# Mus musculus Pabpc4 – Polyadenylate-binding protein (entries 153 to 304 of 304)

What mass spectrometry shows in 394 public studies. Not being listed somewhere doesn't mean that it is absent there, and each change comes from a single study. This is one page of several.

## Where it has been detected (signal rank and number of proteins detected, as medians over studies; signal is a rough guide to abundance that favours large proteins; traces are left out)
small intestine epithelium | rank 2000 of 4900 (1 study)
kidney tubules | rank 2200 of 6100 (2 studies)
prefrontal cortex | rank 2100 of 5600 (4 studies, 1900 to 2300)
Hepa 1-6 cells | rank 1900 of 4500 (1 study)
bone marrow-derived macrophages | rank 2300 of 6200 (4 studies, 1600 to 2900)
ear dermis | rank 1300 of 2000 (1 study)
mast cells | rank 2400 of 6600 (1 study)
gonadal adipose tissue | rank 2400 of 6400 (1 study)
cortical cultures | rank 1900 of 4200 (1 study)
kidney glomerulus | rank 2800 of 8800 (1 study)
hypothalamus | rank 2300 of 6200 (4 studies, 1900 to 2700)
intestinal epithelial cells | rank 2600 of 7300 (1 study)
tendon | rank 1500 of 2300 (1 study)
dentate gyrus | rank 2100 of 4700 (1 study)
cerebral cortex | rank 2400 of 6300 (7 studies, 1900 to 3600)
cerebellum | rank 2500 of 6300 (4 studies, 1800 to 3000)
peritoneal exudate cells | rank 2100 of 4700 (1 study)
preosteoclasts | rank 2300 of 5600 (1 study)
nucleus pulposus | rank 2000 of 4300 (1 study)
marginal zone B cells | rank 2200 of 4900 (1 study)
splenic marginal zone B cells | rank 2200 of 4900 (1 study)
bone marrow neutrophils | rank 2000 of 3800 (2 studies, 1800 to 2100)
subcutaneous white adipose tissue | rank 2500 of 6100 (1 study)
aorta | rank 2200 of 4600 (2 studies, 1600 to 2800)
cortico-hippocampal neurons | rank 2000 of 4000 (1 study)
brain | rank 2500 of 5900 (20 studies, middle half 2100 to 2800)
astrocytes | rank 2800 of 6200 (1 study)
liver sinusoidal endothelial cells | rank 2900 of 6500 (1 study)
blood basophils | rank 2200 of 3700 (1 study)
peritoneal macrophages | rank 3100 of 6800 (1 study)
lung neutrophils | rank 2400 of 4000 (2 studies, 2200 to 2600)
alveolar type 2 cells | rank 2400 of 3700 (1 study)
splenic red pulp macrophages | rank 3200 of 6400 (1 study)
gonadal white adipocytes | rank 3600 of 7600 (1 study)
lung | rank 3400 of 6300 (9 studies, middle half 2900 to 3500)
brain endothelial cells | rank 3200 of 5800 (2 studies, 2900 to 3600)
liver endothelial cells | rank 2700 of 4100 (1 study)
retina | rank 3000 of 4500 (1 study)
cortex | rank 4200 of 6700 (1 study)

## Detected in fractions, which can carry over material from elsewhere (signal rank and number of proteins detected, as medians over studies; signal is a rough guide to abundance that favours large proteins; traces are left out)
brain endothelial cells, extracellular vesicles | rank 100 of 4900 (1 study)
K7M2 cells, extracellular vesicles | rank 48 of 700 (1 study)
neocortex, polysomes | rank 100 of 2000 (1 study)
heart left ventricle, soluble fraction | rank 210 of 3800 (1 study)
RAW264.7 cells, exosomes | rank 170 of 790 (1 study)
neocortex, 80S ribosomes | rank 310 of 2200 (1 study)
cerebral cortex, cytosol | rank 610 of 8200 (1 study)
gastrocnemius muscle, soluble fraction | rank 450 of 4300 (1 study)
hippocampus, cytosol | rank 700 of 7800 (1 study)
iKras PDAC cells, RNA-bound proteins (OOPS interface) | rank 380 of 2200 (1 study)
pancreas, soluble fraction | rank 520 of 4000 (1 study)
J774 macrophages, light membranes | rank 470 of 3100 (1 study)
embryonic stem cells, acid-extracted histones | rank 300 of 1200 (1 study)
blood plasma, extracellular vesicles | rank 350 of 1500 (1 study)
mesothelial cells, cytosol | rank 590 of 4200 (1 study)
embryonic fibroblasts, chromatin gradient fraction 3 | rank 290 of 990 (1 study)
testis, 80S ribosomes | rank 340 of 1300 (1 study)
pluripotent stem cells, chromatin | rank 700 of 5600 (1 study)
Engelbreth-Holm-Swarm sarcoma, extracellular matrix | rank 380 of 1600 (1 study)
embryonic fibroblasts, chromatin gradient fraction 4 | rank 420 of 1900 (1 study)
brown adipocytes, mitochondria | rank 560 of 3200 (1 study)
small intestinal epithelial cells, cytosol | rank 690 of 4900 (1 study)
stem cells, chromatin | rank 660 of 4300 (1 study)
embryonic stem cells, nucleus | rank 710 of 4900 (2 studies, 590 to 820)
cultured cancer cell lines, extracellular vesicles | rank 380 of 1400 (1 study)
liver, post-nuclear supernatant | rank 670 of 3800 (1 study)
skeletal muscle, soluble fraction | rank 610 of 3100 (1 study)
skeletal muscle, insoluble fraction | rank 480 of 1800 (1 study)
heart, membranes | rank 620 of 2700 (1 study)
liver, nuclear extract | rank 970 of 6500 (1 study)
C2C12 cells, cytoplasm | rank 1000 of 6900 (1 study)
frontal cortex, synaptosomes | rank 720 of 3000 (1 study)
mesothelial cells, membranes | rank 1000 of 6000 (1 study)
primary myoblasts, cytoplasm | rank 820 of 3800 (1 study)
hippocampus, synaptosomes | rank 1000 of 5600 (2 studies, 840 to 1200)
cerebral cortex, synaptosomes | rank 1200 of 8100 (1 study)
iKras PDAC cells, OOPS organic phase | rank 770 of 2800 (1 study)
embryonic fibroblasts, membranes | rank 890 of 3700 (1 study)
brain, nucleus | rank 830 of 3100 (1 study)
C2C12 cells, nucleus | rank 1200 of 5800 (1 study)
hepatic stellate cells, cytosol | rank 940 of 3100 (1 study)
small intestinal epithelial cells, membranes | rank 1400 of 6400 (1 study)
embryonic stem cells, chromatin | rank 1600 of 6100 (2 studies, 850 to 2300)
kidney, nuclear extract | rank 1700 of 7200 (1 study)
striatum, synaptosomes | rank 2100 of 7800 (1 study)
gonadal white adipocytes, culture medium | rank 2000 of 6900 (1 study)

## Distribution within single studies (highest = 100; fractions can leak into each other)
podocytes 100, glomerular endothelial cells 49, mesangial cells 39
liver 100, kidney 61, brain 55
BV-2 cells 100, microglia 46, cultured microglia 42
liver 100, kidney 64, brain 57
heart 100, skeletal muscle 89, bone marrow 38, spleen 36, down to lung 11

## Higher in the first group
primary B cells from mouse lymph nodes, activated in culture | LPS + IL-4 stimulation vs naive | 4.5× (n=3)
primary B cells from mouse lymph nodes | activated vs naive | 2.3× (n=3)
CD19+ B cells sorted from lymph nodes of adult C57BL/6 mice | LPS and IL-4 (24 h) vs naive | 2.7× (n=3)
splenic CD23+ B cells from mice, purified and stimulated in vitro | TLR9 ligand added vs none, in wild-type B cells stimulated with anti-IgM and anti-CD40 | 1.6× (n=4)
splenic CD23+ B cells from mice, purified and stimulated in vitro | TLR9 ligand added vs none, in Rock1 knockout B cells stimulated with anti-IgM and anti-CD40 | 1.7× (n=4)
B cells purified from lymph nodes of adult C57BL/6 mice | anti-CD40 (40 h) vs naive | 1.6× (n=3)
B cells purified from lymph nodes of adult C57BL/6 mice | anti-CD40 + IL-4 (40 h) vs naive | 1.9× (n=3)
B cells purified from lymph nodes of adult C57BL/6 mice | anti-IgM (40 h) vs naive | 3× (n=3)
B cells purified from lymph nodes of adult C57BL/6 mice | anti-IgM + anti-CD40 (40 h) vs naive | 3.3× (n=3); this study has 2 more such comparisons
flow-sorted bone marrow neutrophils of adult mice | Candida albicans infection (5 days) vs PBS injection | 1.9× (n=3)
primary CD4+ T cells from mice transduced with an empty vector | CD3/CD28 activation for 24 h vs non-stimulated, empty vector | 1.5× (n=4)
primary CD4+ T cells from mice transduced with an empty vector | CD3/CD28 activation for 48 h vs non-stimulated, empty vector | 1.6× (n=4)
CD8+ T cells from wild-type mice | CD3/CD28 stimulation for 48 h vs not stimulated, Foxk1 knockout | 3.1× (n=4)
mouse embryonic stem cells (E14TG2a) differentiated towards epiblast-like cells | 48 h of epiblast-like cell induction vs untreated | 1.6× (n=4)
mouse embryonic stem cells (E14TG2a) differentiated towards epiblast-like cells | 72 h of epiblast-like cell induction vs untreated | 1.9× (n=4)
mouse E14Tg2a embryonic stem cells | serum/LIF steady state vs 2iL ground state | 1.5× (n=3)
intestinal epithelial cells isolated from the colon of mice | wild-type Citrobacter rodentium infection vs uninfected | 1.3× (n=2)
mouse MBEC4 brain microvascular endothelial cells | low arginine vs normal arginine medium, both with DMSO | 1.6× (n=3)
naive CD4+ T cells purified from spleens of mice | 24 h activation with anti-CD3/CD28 vs resting, young mice | 32× (n=3)
oocytes isolated from mouse ovaries | postnatal day 5 vs day 2 | 6.7× (n=6)
sorted blood reticulocytes of mice | Ube2h conditional knockout vs wild type | 1.4× (n=3)
sorted blood reticulocytes of mice | Ube2h conditional knockout (Vav1-Cre) vs wild type | 1.4× (n=3)
sorted blood reticulocytes of mice | Maea conditional knockout (Vav1-Cre) vs wild type | 1.4× (n=2)

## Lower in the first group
primary B cells from mouse lymph nodes, activated in culture | rapamycin vs no rapamycin, both with anti-IgM + anti-CD40 + IL-4 | 1.7× (n=3)
mouse Ba/F3 cells expressing FLT3-ITD with the insertion in the juxtamembrane domain | quizartinib (24 h) vs untreated | 1.7× (n=4)
brain of C57BL/6J mice | 4 weeks vs 1 week of age | 1.7× (n=9)
mouse E14 embryonic stem cells | mTOR inhibitor (48 h) vs untreated | 1.6× (n=3)
kidney of adult mice | unilateral ureteral obstruction vs sham operation | 1.5× (n=5)
liver of Ldlr-deficient mice | high-fat diet vs regular chow diet, 6 months | 1.7× (n=6)
mouse lung tumor-derived cells expressing Eml4-Alk variant 1 | alectinib vs DMSO | 2.1× (n=4)
mouse lung tumor-derived cells expressing Eml4-Alk variant 3 | lorlatinib vs DMSO | 2.6× (n=4)
oocyte-like cells (mini-oocytes) induced in culture from mouse embryonic stem cells vs fully grown oocytes collected from ovaries of mice | 4F mini-oocytes (day 21) vs in vivo fully grown oocytes | 1.8× (n=3)
oocytes isolated from mouse ovaries | postnatal day 15 vs day 10 | 1.9× (n=6)
spleen of C57BL/6J mice | 4 weeks vs 1 week of age | 2.2× (n=10)
spleen of C57BL/6J mice | 8 weeks vs 4 weeks of age | 2× (n=10)

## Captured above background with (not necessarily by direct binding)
RNA-bound peptides from brain cells of 12-week-old wild-type and R6/2 Huntington's disease model mice | UV cross-linked vs non-cross-linked, wild type | 24× (n=5)
RNA-bound peptides from brain cells of 12-week-old wild-type and R6/2 Huntington's disease model mice | UV cross-linked vs non-cross-linked, R6/2 model | 88× (n=5)
affinity pull-downs from cultured mouse cells | FUS pull-down vs control pull-down | 5.7× (n=4)
anti-GFP pull-downs from nuclear extracts of mouse E14 embryonic stem cells | Mta2-GFP pull-down vs untagged control pull-down | 2.5× (n=3, technical repeats)
anti-FLAG pull-downs from Eif4a2-knockout mouse embryonic stem cells | FLAG-Eif4a2 isoform 1 pull-down vs empty FLAG vector | 90× (n=3)
anti-FLAG pull-downs from Eif4a2-knockout mouse embryonic stem cells | FLAG-Eif4a2 PTC pull-down vs empty FLAG vector | 2.4× (n=3)
anti-ARID1A pull-downs from mouse embryonic stem cells vs anti-rabbit IgG pull-downs from mouse embryonic stem cells | anti-ARID1A pull-down vs rabbit IgG control | 3.8× (n=3)
co-immunoprecipitations from wild-type mouse embryonic stem cells | EED pull-down vs control IgG | quantified only in EED pull-down (n=3)
anti-GFP pull-downs from mouse fibroblasts expressing EGFP-tagged bait | EGFP-Fis1 pull-down vs EGFP-OMP25 pull-down | 4.2× (n=3)
chromatin immunoprecipitates from formaldehyde-crosslinked liver of C57BL/6N mice | CLOCK pull-down vs IgG control, ZT7 | 2.4× (n=4)
RNA pull-downs from mouse Neuro-2a cells | let-7c pull-down vs negative control RNA pull-down | 3.6× (n=3)
RNA pull-downs from mouse Neuro-2a cells | let-7c pull-down vs beads alone | 3.5× (n=3)
nucleic acid affinity pull-downs from lysates of mouse RAW 264.7 macrophages | poly(A:U) vs poly(U) | 7× (n=4)
nucleic acid affinity pull-downs from lysates of mouse RAW 264.7 macrophages | 5' cap0 dsRNA vs 5' hydroxyl dsRNA | 100× (n=4)
streptavidin pull-downs of biotinylated proteins from mouse RAW264.7 macrophage cells expressing TurboID | TurboID-TTP pull-down vs TurboID alone, both after LPS for 4 h | 2.5× (n=3)
anti-KLF5 and control IgG immunoprecipitations from mouse trophoblast stem cells | KLF5 antibody pull-down vs IgG control | 4.7× (n=3)

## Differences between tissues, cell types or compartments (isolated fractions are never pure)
Mus musculus nuclear extract | kidney vs liver, ZT4 | 2.2× lower (n=3)
Mus musculus nuclear extract | kidney vs liver, ZT7 | 2.3× lower (n=3)
Mus musculus nuclear extract | kidney vs liver, ZT10 | 2.5× lower (n=3)
Mus musculus | liver vs brain | 1.8× higher (n=2)
Mus musculus | liver vs brain | 1.7× higher (n=2)
Mus musculus nuclear extract | lung vs liver, ZT7 | 7.2× lower (n=3)
Mus musculus nuclear extract | lung vs liver, ZT10 | 5.1× lower (n=3)
Mus musculus | podocytes vs endothelial cells | 2× higher (n=5)
Mus musculus | preCFU-E vs preMegE, both wild type | 2.9× higher (n=3)

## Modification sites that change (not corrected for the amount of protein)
S315 phosphorylation (A3KFU8): mouse embryonic stem cells grown in SILAC medium | etoposide (0.5 µM, 4 h) vs untreated | 1.8× lower (n=2)
S616 phosphorylation (Q6PHQ9): mouse 3T3-L1 adipocytes differentiated in culture | insulin (100 nM, 10 min) vs no insulin, in MPQ-treated cells | 3.2× lower (n=4)